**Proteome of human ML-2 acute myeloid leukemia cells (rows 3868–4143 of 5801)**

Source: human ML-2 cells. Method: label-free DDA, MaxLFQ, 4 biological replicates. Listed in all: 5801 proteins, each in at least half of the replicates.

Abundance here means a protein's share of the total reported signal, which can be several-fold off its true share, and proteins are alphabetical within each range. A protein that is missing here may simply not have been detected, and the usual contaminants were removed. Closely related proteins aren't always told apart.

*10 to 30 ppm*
ABCD1 ATP-binding cassette sub-family D member 1
ADAP1 Arf-GAP with dual PH domain-containing protein 1
ADISSP Adipose-secreted signaling protein
ALG3 Dol-P-Man:Man(5)GlcNAc(2)-PP-Dol alpha-1,3-mannosyltransferase
ANAPC4 Anaphase-promoting complex subunit 4
ANKRD22 Ankyrin repeat domain-containing protein 22
APIP Methylthioribulose-1-phosphate dehydratase
APOBEC3B DNA dC->dU-editing enzyme APOBEC-3B
ARFIP2 Arfaptin-2
ARHGAP18 Rho GTPase-activating protein 18
ARHGAP26 Rho GTPase-activating protein 26
ARIH2 E3 ubiquitin-protein ligase ARIH2
ARL2 ADP-ribosylation factor-like protein 2
ATG13 Autophagy-related protein 13
B3GAT3 Galactosylgalactosylxylosylprotein 3-beta-glucuronosyltransferase 3
BCL2 Apoptosis regulator Bcl-2
BCR Breakpoint cluster region protein
BLOC1S5 Biogenesis of lysosome-related organelles complex 1 subunit 5
BNIP2 BCL2/adenovirus E1B 19 kDa protein-interacting protein 2
BRD7 Bromodomain-containing protein 7
C8orf33 UPF0488 protein C8orf33
CCDC134 Coiled-coil domain-containing protein 134
CCNB1 G2/mitotic-specific cyclin-B1
CCNB2 G2/mitotic-specific cyclin-B2
CD53 Leukocyte surface antigen CD53
CD99L2 CD99 antigen-like protein 2
CDCA5 Sororin
CDCA8 Borealin
CDK7 Cyclin-dependent kinase 7
CDKAL1 Threonylcarbamoyladenosine tRNA methylthiotransferase
CENPH Centromere protein H
CEP131 Centrosomal protein of 131 kDa
CEP192 Centrosomal protein of 192 kDa
CEP57 Centrosomal protein of 57 kDa
CEP97 Centrosomal protein of 97 kDa
CEPT1 Choline/ethanolaminephosphotransferase 1
CERS6 Ceramide synthase 6
CETN2 Centrin-2
CHD7 Chromodomain-helicase-DNA-binding protein 7
CHMP5 Charged multivesicular body protein 5
CHRAC1 Chromatin accessibility complex protein 1
CIAO3 Cytosolic iron-sulfur assembly component 3
CIZ1 Cip1-interacting zinc finger protein
CMC1 COX assembly mitochondrial protein homolog
COA3 Cytochrome c oxidase assembly factor 3 homolog, mitochondrial
COQ7 NADPH-dependent 3-demethoxyubiquinone 3-hydroxylase, mitochondrial
CPNE8 Copine-8
CRYZL1 Quinone oxidoreductase-like protein 1
CTPS2 CTP synthase 2
CUSTOS Protein CUSTOS
CUTC Copper homeostasis protein cutC homolog
CXCR2 C-X-C chemokine receptor type 2
CYB5R4 Cytochrome b5 reductase 4
DDHD2 Triacylglycerol hydrolase DDHD2
DDX28 Probable ATP-dependent RNA helicase DDX28
DDX49 Probable ATP-dependent RNA helicase DDX49
DGCR8 Microprocessor complex subunit DGCR8
DNAH7 Dynein axonemal heavy chain 7
DNAJC17 DnaJ homolog subfamily C member 17
DNAJC21 DnaJ homolog subfamily C member 21
DSN1 Kinetochore-associated protein DSN1 homolog
DSTN Destrin
DYRK1A Dual specificity tyrosine-phosphorylation-regulated kinase 1A
ECE2 Endothelin-converting enzyme 2
EHD3 EH domain-containing protein 3
EIF4E2 Eukaryotic translation initiation factor 4E type 2
ELL RNA polymerase II elongation factor ELL
EP300 Histone acetyltransferase p300
ERAL1 GTPase Era, mitochondrial
ERCC1 DNA excision repair protein ERCC-1
ERCC4 DNA repair endonuclease XPF
EXOC6 Exocyst complex component 6
FAM20B Glycosaminoglycan xylosylkinase
FAM210A Protein FAM210A
FLI1 Friend leukemia integration 1 transcription factor
FOXJ3 Forkhead box protein J3
G6PC3 Glucose-6-phosphatase 3
GALNS N-acetylgalactosamine-6-sulfatase
GDE1 Glycerophosphodiester phosphodiesterase 1
GIPC1 PDZ domain-containing protein GIPC1
GK/GK3 Glycerol kinase
GMFB Glia maturation factor beta
GOLM2 Protein GOLM2
GPATCH11 G patch domain-containing protein 11
GSTZ1 Maleylacetoacetate isomerase
GUK1 Guanylate kinase
GXYLT1 Glucoside xylosyltransferase 1
HARS2 Histidine--tRNA ligase, mitochondrial
HAUS7 HAUS augmin-like complex subunit 7
HDAC4 Histone deacetylase 4
HDHD3 Haloacid dehalogenase-like hydrolase domain-containing protein 3
HECTD3 E3 ubiquitin-protein ligase HECTD3
HECTD4 Probable E3 ubiquitin-protein ligase HECTD4
HLA-E HLA class I histocompatibility antigen, alpha chain E
HMCES Abasic site processing protein HMCES
HPS3 BLOC-2 complex member HPS3
HPS6 BLOC-2 complex member HPS6
HSPA13 Heat shock 70 kDa protein 13
IBA57 Iron-sulfur cluster assembly factor IBA57, mitochondrial
IFT25 Intraflagellar transport protein 25 homolog
INSR Insulin receptor
ITGA6 Integrin alpha-6
ITPK1 Inositol-tetrakisphosphate 1-kinase
JAK1 Tyrosine-protein kinase JAK1
KCMF1 E3 ubiquitin-protein ligase KCMF1
KNL1 Outer kinetochore KNL1 complex subunit KNL1
LAMTOR4 Ragulator complex protein LAMTOR4
LIPA Lysosomal acid lipase/cholesteryl ester hydrolase
LRRC20 Leucine-rich repeat-containing protein 20
LRRC41 Leucine-rich repeat-containing protein 41
LYPLAL1 Lysophospholipase-like protein 1
LZIC Protein LZIC
MAN2A1 Alpha-mannosidase 2
MBD1 Methyl-CpG-binding domain protein 1
MBD4 Methyl-CpG-binding domain protein 4
MCAT Malonyl-CoA-acyl carrier protein transacylase, mitochondrial
MCRIP1 Mapk-regulated corepressor-interacting protein 1
MECP2 Methyl-CpG-binding protein 2
MED22 Mediator of RNA polymerase II transcription subunit 22
MED25 Mediator of RNA polymerase II transcription subunit 25
MED28 Mediator of RNA polymerase II transcription subunit 28
MED8 Mediator of RNA polymerase II transcription subunit 8
METTL2B/METTL2A tRNA N(3)-cytidine methyltransferase METTL2B
Mgu Uroporphyrinogen-III synthase
MICU1 Calcium uptake protein 1, mitochondrial
MIER1 Mesoderm induction early response protein 1
MIF4GD MIF4G domain-containing protein
MKLN1 Muskelin
MLYCD Malonyl-CoA decarboxylase, mitochondrial
MOB3A MOB kinase activator 3A
MORC2 ATPase MORC2
MORF4L2 Mortality factor 4-like protein 2
MRPL22 Large ribosomal subunit protein uL22m
MRPL28 Large ribosomal subunit protein bL28m
MRPL41 Large ribosomal subunit protein mL41
MRPL55 Large ribosomal subunit protein mL55
MRPS12 Small ribosomal subunit protein uS12m
MT-ATP8 ATP synthase F(0) complex subunit 8
MT-ND5 NADH-ubiquinone oxidoreductase chain 5
MTCH1 Mitochondrial carrier homolog 1
MTCL2 Microtubule cross-linking factor 2
MTR Methionine synthase
MX2 Interferon-induced GTP-binding protein Mx2
MYLK Myosin light chain kinase, smooth muscle
NAA16 N-alpha-acetyltransferase 16, NatA auxiliary subunit
NCBP2 Nuclear cap-binding protein subunit 2
NCK1 SH2/SH3 adapter protein NCK1
NDUFS8 NADH dehydrogenase [ubiquinone] iron-sulfur protein 8, mitochondrial
NFIC Nuclear factor 1 C-type
NFYC Nuclear transcription factor Y subunit gamma
NIT1 Deaminated glutathione amidase
NOCT Nocturnin
NRBF2 Nuclear receptor-binding factor 2
NSMCE1 Non-structural maintenance of chromosomes element 1 homolog
NSMCE2 E3 SUMO-protein ligase NSE2
NSUN4 5-cytosine rRNA methyltransferase NSUN4
NT5DC2 5'-nucleotidase domain-containing protein 2
NUDT2 Bis(5'-nucleosyl)-tetraphosphatase [asymmetrical]
OCIAD2 OCIA domain-containing protein 2
ORC5 Origin recognition complex subunit 5
ORMDL2 ORM1-like protein 2
OSBPL11 Oxysterol-binding protein-related protein 11
PAAF1 Proteasomal ATPase-associated factor 1
PASK PAS domain-containing serine/threonine-protein kinase
PAXBP1 PAX3- and PAX7-binding protein 1
PDSS2 All trans-polyprenyl-diphosphate synthase PDSS2
PEF1 Peflin
PEX3 Peroxisomal biogenesis factor 3
PHAX Phosphorylated adapter RNA export protein
PHF14 PHD finger protein 14
PI4KB Phosphatidylinositol 4-kinase beta
PIEZO1 Piezo-type mechanosensitive ion channel component 1
PLEKHA2 Pleckstrin homology domain-containing family A member 2
PLEKHF2 Pleckstrin homology domain-containing family F member 2
PMF1 Polyamine-modulated factor 1
POGLUT1 Protein O-glucosyltransferase 1
POLG DNA polymerase subunit gamma-1
POLR2D DNA-directed RNA polymerase II subunit RPB4
POLR3C DNA-directed RNA polymerase III subunit RPC3
POLR3E DNA-directed RNA polymerase III subunit RPC5
POU2F1 POU domain, class 2, transcription factor 1
PRAM1 PML-RARA-regulated adapter molecule 1
PRKCI Protein kinase C iota type
PRMT3 Protein arginine N-methyltransferase 3
PRORP Mitochondrial ribonuclease P catalytic subunit
PTER N-acetyltaurine hydrolase
PXMP2 Peroxisomal membrane protein 2
Q6ZSR9 Uncharacterized protein FLJ45252
QRSL1 Glutamyl-tRNA(Gln) amidotransferase subunit A, mitochondrial
RABGEF1 Rab5 GDP/GTP exchange factor
RABL3 Rab-like protein 3
RALGAPA2 Ral GTPase-activating protein subunit alpha-2
RAP2C Ras-related protein Rap-2c
RB1CC1 RB1-inducible coiled-coil protein 1
RBCK1 RanBP-type and C3HC4-type zinc finger-containing protein 1
REXO4 RNA exonuclease 4
RFX1 MHC class II regulatory factor RFX1
RFX5 DNA-binding protein RFX5
RMDN3 Regulator of microtubule dynamics protein 3
RPF1 Ribosome production factor 1
RPP40 Ribonuclease P protein subunit p40
RSRC2 Arginine/serine-rich coiled-coil protein 2
SAAL1 Protein SAAL1
SAMD1 Sterile alpha motif domain-containing protein 1
SCARB1 Scavenger receptor class B member 1
SDE2 Splicing regulator SDE2
SENP1 Sentrin-specific protease 1
SETD1A Histone-lysine N-methyltransferase SETD1A
SETD2 Histone-lysine N-methyltransferase SETD2
SETD7 Histone-lysine N-methyltransferase SETD7
SH3BP5L SH3 domain-binding protein 5-like
SHPRH E3 ubiquitin-protein ligase SHPRH
SLC25A20 Mitochondrial carnitine/acylcarnitine carrier protein
SLC39A10 Zinc transporter ZIP10
SLC39A9 Zinc transporter ZIP9
SMG8 Nonsense-mediated mRNA decay factor SMG8
SMG9 Nonsense-mediated mRNA decay factor SMG9
SMN1 Survival motor neuron protein
SOAT1 Sterol O-acyltransferase 1
SPART Spartin
SPAST Spastin
SPECC1 Cytospin-B
SQLE Squalene monooxygenase
STAT5B Signal transducer and activator of transcription 5B
STK38 Serine/threonine-protein kinase 38
STRIP1 Striatin-interacting protein 1
STRN3 Striatin-3
SUN1 SUN domain-containing protein 1
TAF6 Transcription initiation factor TFIID subunit 6
TBCC Tubulin-specific chaperone C
TDP2 Tyrosyl-DNA phosphodiesterase 2
TESC Calcineurin B homologous protein 3
TFAP4 Transcription factor AP-4
THNSL1 Threonine synthase-like 1
TIMM21 Mitochondrial import inner membrane translocase subunit Tim21
TIPIN TIMELESS-interacting protein
TMEM167A Protein kish-A
TMEM209 Transmembrane protein 209
TMEM263 Transmembrane protein 263
TMEM70 Transmembrane protein 70, mitochondrial
TMX4 Thioredoxin-related transmembrane protein 4
TOLLIP Toll-interacting protein
TRAPPC13 Trafficking protein particle complex subunit 13
TRIAP1 TP53-regulated inhibitor of apoptosis 1
TRUB1 Pseudouridylate synthase TRUB1
TRUB2 Pseudouridylate synthase TRUB2, mitochondrial
TTC5 Tetratricopeptide repeat protein 5
TTK Dual specificity protein kinase TTK
TWF1 Twinfilin-1
TYK2 Non-receptor tyrosine-protein kinase TYK2
UBAC1 Ubiquitin-associated domain-containing protein 1
UBE2E1 Ubiquitin-conjugating enzyme E2 E1
UBR3 E3 ubiquitin-protein ligase UBR3
UBXN6 UBX domain-containing protein 6
UQCC2 Ubiquinol-cytochrome c reductase complex assembly factor 2
USP16 Ubiquitin carboxyl-terminal hydrolase 16
USP25 Ubiquitin carboxyl-terminal hydrolase 25
USP36 Ubiquitin carboxyl-terminal hydrolase 36
UTP11 Probable U3 small nucleolar RNA-associated protein 11
UTP23 rRNA-processing protein UTP23 homolog
VEZF1 Vascular endothelial zinc finger 1
VPS41 Vacuolar protein sorting-associated protein 41 homolog
VPS72 Vacuolar protein sorting-associated protein 72 homolog
VTI1B Vesicle transport through interaction with t-SNAREs homolog 1B
WASHC3 WASH complex subunit 3
WBP2 WW domain-binding protein 2
WDR37 WD repeat-containing protein 37
XPNPEP3 Xaa-Pro aminopeptidase 3
XYLT1 Xylosyltransferase 1
YIPF5 Protein YIPF5
ZAP70 Tyrosine-protein kinase ZAP-70
ZMIZ1 Zinc finger MIZ domain-containing protein 1
ZNF106 Zinc finger protein 106
ZNF622 Cytoplasmic 60S subunit biogenesis factor ZNF622
ZNG1B Zinc-regulated GTPase metalloprotein activator 1B
ZNHIT6 Box C/D snoRNA protein 1